# MRPL39 (Mitochondrial ribosomal protein L39), Sus scrofa

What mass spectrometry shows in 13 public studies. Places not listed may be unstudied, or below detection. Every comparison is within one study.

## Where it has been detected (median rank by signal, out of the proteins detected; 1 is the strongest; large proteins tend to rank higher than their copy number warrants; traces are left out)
- anterior pituitary cells; #600 of 6400 (1 study)
- left ventricle; #1600 of 5000 (1 study)
- right ventricle; #1700 of 5000 (1 study)
- pancreatic ductal organoids; #2200 of 8300 (1 study)
- granulosa cells; #1400 of 3100 (1 study)
- left atrium; #1800 of 5200 (1 study)
- skeletal muscle; #1500 of 3000 (1 study)
- right atrium; #2000 of 5200 (1 study)
- cecum; #2200 of 3500 (1 study)
- heart left ventricle; #2400 of 3500 (1 study)
- liver; #3100 of 5600 (1 study)
- longissimus dorsi muscle; #3000 of 5100 (1 study)
- pituitary gland; #3600 of 6400 (1 study)
- endometrium; #3200 of 5100 (1 study)
- pancreas; #3700 of 6000 (1 study)
- lung; #4200 of 6100 (1 study)

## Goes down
- 6 months vs 0 months old, large-body Lijiang pigs — longissimus dorsi muscle of large-body Lijiang pigs — 1.9x (n=3)
- 6 months vs 0 months old, small-body Lijiang pigs — longissimus dorsi muscle of small-body Lijiang pigs — 1.9x (n=3)